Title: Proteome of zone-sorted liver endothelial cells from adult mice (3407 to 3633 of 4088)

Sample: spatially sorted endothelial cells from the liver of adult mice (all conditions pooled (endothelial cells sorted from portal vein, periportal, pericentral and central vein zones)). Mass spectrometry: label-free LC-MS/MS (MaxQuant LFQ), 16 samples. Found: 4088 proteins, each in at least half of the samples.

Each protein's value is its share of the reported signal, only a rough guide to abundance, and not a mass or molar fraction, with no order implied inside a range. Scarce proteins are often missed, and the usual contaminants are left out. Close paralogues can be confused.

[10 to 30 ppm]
- Aacs
- Abcc4
- Ace
- Ahcyl2
- Ap3m2
- Arhgef10l
- Atp1b1
- Bltp2
- Brox
- Btaf1
- Cdc40
- Cdk7
- Champ1
- Chd2
- Cldn5
- Cnst
- Commd9
- Comtd1
- Cops8
- Cwc22
- Dhrs7b
- Dop1b
- Drap1
- Dynlt3
- Eif2b3
- Eif2d
- Eipr1
- Ep400
- Exosc4
- Fam234a
- Fbxo7
- Frg1
- Fuom
- Gab1
- Ggps1
- Gm45808
- Gnl3
- Hdac10
- Igf2r
- Ikbkg
- Ints14
- Ints2
- Ipo11
- Iqsec2
- Kcmf1
- Kpna2
- Lama5
- Larp4
- Limk2
- Lmcd1
- Mcm3ap
- Memo1
- Mgat2
- Mpdu1
- Mpdz
- Mre11
- Mthfd1l
- Naa35
- Naip2
- Nfyc
- Nutf2
- Osbpl10
- Pan3
- Phf5a
- Pigt
- Polr2c
- Postn
- Ppil2
- Prmt5
- Pros1
- Psmg1
- Rbck1
- RO60
- Rpia
- Safb2
- Scrn3
- Sec14l1
- Sema4c
- Setd7
- Sik3
- Slain2
- Slc25a51
- Slc30a7
- Slc7a7
- Smap
- Srsf9
- St3gal1
- Steep1
- Stx18
- Stx6
- Susd2
- Taf5
- Tamm41
- Tmem109
- Tmem88
- Tram1
- Trim21
- Trim26
- Tsc2
- Ugt2b34
- Umps
- Vsig10
- Wipi1
- Ythdc1
- Zdhhc17

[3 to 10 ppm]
- Aadac
- Adck1
- Ado
- Aldh1l2
- Alg11
- Ankib1
- Ankrd17
- Ankrd40
- Armcx2
- Armh3
- Arnt
- Auh
- Bag3
- Bckdk
- Bop1
- Borcs6
- Brd3
- Bud23
- Calhm6
- Cc2d1a
- Ccnt1
- Cd302
- Cd93
- Cda
- Cggbp1
- Chst15
- Clec2d
- Cluh
- Crebbp/Ep300
- Cyp4f3
- Cyrib
- Dad1
- Dcaf7
- Ddx27
- Derpc
- Dffa
- Dtd2
- Ecm1
- Elk3
- Eloa
- Emc3
- Ercc2
- Eva1b
- Exosc2
- Exosc5
- F5
- Fam50a
- Fat4
- Gas2l1
- Gna14
- Gosr1
- Gstz1
- Gtpbp4
- Hacl1
- Hsd3b7
- Ints8
- Ipo8
- Itga2b
- Kat7
- Lnx2
- Mif
- Mindy2
- Mindy3
- Morf4l1
- Mtcl2
- Mtmr1
- Mvk
- Naa50
- Nat2
- Ndufc2
- Nf1
- Nfix
- Nudt5
- Odr4
- Oga
- Osbpl2
- Pc
- Pelo
- Pi4kb
- Plvap
- Poglut2
- Pogz
- Polr2g
- Pon1
- Ppp1r14a
- Prkab1
- Prpf39
- Ranbp9
- Rbm5
- Rnase4
- Rnf130
- Rps21
- Rwdd1
- Setd1a
- Sf3b6
- Sh2b3
- Sh3bp5
- Skp1
- Smg9
- Sugp1
- Sumo1
- Supv3l1
- Taf1
- Tbc1d10b
- Tbce
- Tgoln1/Tgoln2
- Tmem260
- Tmlhe
- Tmsb4x
- Tmx2
- Trappc4
- Trim2
- Trim33
- Tsen34
- Ubqln4
- Uqcrb
- Vezf1
- Vps13a
- Washc3
- Xrcc1
- Xrn1
- Zfyve1